# Kynurenine---oxoglutarate transaminase / cysteine-S-conjugate beta-lyase / glutamine (MGAL_10B066677), Mytilus galloprovincialis

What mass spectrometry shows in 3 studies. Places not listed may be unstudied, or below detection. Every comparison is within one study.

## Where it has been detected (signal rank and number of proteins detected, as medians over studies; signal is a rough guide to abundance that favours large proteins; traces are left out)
gill  no. 340 of 3600 (1 study)
oocytes  no. 440 of 2700 (1 study)
hemocytes  no. 580 of 1100 (1 study)